**Proteins captured from human SH-SY5Y cell extract by S65-phosphorylated versus unmodified ubiquitin**

PINK1 phosphorylates ubiquitin at serine 65 when mitochondria are damaged, and phospho-ubiquitin helps activate the E3 ligase Parkin during mitophagy. In this experiment, Strep-tagged ubiquitin phosphorylated at S65 was produced in bacteria by genetic code expansion, immobilised and incubated with whole-cell extract from the human neuroblastoma line SH-SY5Y. Bound proteins were compared by label-free mass spectrometry with those captured by unmodified ubiquitin.

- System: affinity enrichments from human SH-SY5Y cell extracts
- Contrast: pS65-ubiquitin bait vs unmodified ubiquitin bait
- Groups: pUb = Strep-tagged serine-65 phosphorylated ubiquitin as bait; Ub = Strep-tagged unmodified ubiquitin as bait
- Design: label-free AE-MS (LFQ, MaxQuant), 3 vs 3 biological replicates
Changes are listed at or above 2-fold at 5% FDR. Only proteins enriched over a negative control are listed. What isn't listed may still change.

Of 804 proteins compared, none was higher and 43 lower in “pUb” than in “Ub”.

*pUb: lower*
Gene name	Protein id	Protein name	Fold
USP14	P54578	Ubiquitin carboxyl-terminal hydrolase 14	410×
USP11	P51784	Ubiquitin carboxyl-terminal hydrolase 11	91×
PSMD14	O00487	26S proteasome non-ATPase regulatory subunit 14	66×
PSMD12	O00232	26S proteasome non-ATPase regulatory subunit 12	40×
PSMC2	P35998	26S proteasome regulatory subunit 7	30×
PSMC1	P62191	26S proteasome regulatory subunit 4	25×
PSMD3	O43242	26S proteasome non-ATPase regulatory subunit 3	23×
PSMC6	P62333	26S proteasome regulatory subunit 10B	22×
PSMD6	Q15008	26S proteasome non-ATPase regulatory subunit 6	18×
PSMC4	P43686	26S proteasome regulatory subunit 6B	17×
PSMC3	R4GNH3	26S proteasome regulatory subunit 6A	17×
PSMC5	P62195	26S proteasome regulatory subunit 8	16×
UCHL5	Q9Y5K5	Ubiquitin carboxyl-terminal hydrolase isozyme L5	16×
PSMD13	Q9UNM6	26S proteasome non-ATPase regulatory subunit 13	16×
PSMD8	P48556	26S proteasome non-ATPase regulatory subunit 8	14×
PSMD11	O00231	26S proteasome non-ATPase regulatory subunit 11	13×
PSMD1	Q99460	26S proteasome non-ATPase regulatory subunit 1	13×
PSMD2	Q13200	26S proteasome non-ATPase regulatory subunit 2	12×
HECTD1	Q9ULT8	E3 ubiquitin-protein ligase HECTD1	11×
PSMD4	P55036	26S proteasome non-ATPase regulatory subunit 4	10×
HUWE1	Q7Z6Z7	E3 ubiquitin-protein ligase HUWE1	9.7×
PSMD7	P51665	26S proteasome non-ATPase regulatory subunit 7	8.4×
ADRM1	Q16186	Proteasomal ubiquitin receptor ADRM1	7.1×
UBR3	Q6ZT12	E3 ubiquitin-protein ligase UBR3	5.4×
BRCC3	P46736	Lys-63-specific deubiquitinase BRCC36	4.9×
UBR2	Q8IWV8	E3 ubiquitin-protein ligase UBR2	4.2×
UBR4	Q5T4S7	E3 ubiquitin-protein ligase UBR4	3.9×
HERC4	Q5GLZ8	Probable E3 ubiquitin-protein ligase HERC4	3.9×
NEDD4	P46934	E3 ubiquitin-protein ligase NEDD4	3.6×
UBA1	P22314	Ubiquitin-like modifier-activating enzyme 1	3.3×
WRNIP1	Q96S55	ATPase WRNIP1	2.9×
UBR5	O95071	E3 ubiquitin-protein ligase UBR5	2.7×
HIP1	O00291	Huntingtin-interacting protein 1	2.3×
OTUB1	Q96FW1	Ubiquitin thioesterase OTUB1	2.2×
ABRAXAS2	Q15018	BRISC complex subunit Abraxas 2	2.2×

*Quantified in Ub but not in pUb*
Gene name	Protein id	Protein name	Replicates detected
USP15	Q9Y4E8	Ubiquitin carboxyl-terminal hydrolase 15	3/3
PEG10	Q86TG7	Retrotransposon-derived protein PEG10	3/3
RNF31	Q96EP0	E3 ubiquitin-protein ligase RNF31	3/3
USP4	Q13107	Ubiquitin carboxyl-terminal hydrolase 4	3/3
RIOK3	O14730	Serine/threonine-protein kinase RIO3	3/3
UIMC1	Q96RL1	BRCA1-A complex subunit RAP80	3/3
UBE2G1	P62253	Ubiquitin-conjugating enzyme E2 G1	3/3
SHARPIN	Q9H0F6	Sharpin	3/3

Many proteins that bind less to phospho-ubiquitin belong to the 19S regulatory particle of the proteasome: the ATPases PSMC1–6, several PSMD subunits, the receptor ADRM1 and the associated deubiquitinases USP14 and UCHL5. Several HECT and UBR-family E3 ligases bind less as well. The LUBAC components RNF31 and SHARPIN were not detected with the phosphorylated bait. Subunits of one complex probably co-purify together, so they should not each be taken as direct binders.